## ppiD, Peptidyl-prolyl cis-trans isomerase D in Yersinia pestis

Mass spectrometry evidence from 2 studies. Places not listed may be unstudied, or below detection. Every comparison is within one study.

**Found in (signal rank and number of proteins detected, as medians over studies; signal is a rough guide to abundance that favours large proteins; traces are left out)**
• flea proventriculus (Yersinia pestis with Xenopsylla cheopis) [rank 170 of 1300 (1 study)]
• cultured cells [rank 590 of 1600 (1 study)]

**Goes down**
• Yersinia pestis KIM10+ grown in LB broth at 21 °C to mid-exponential phase; hdfR deletion vs wild type, grown at 21 °C: 1.7-fold (n=5)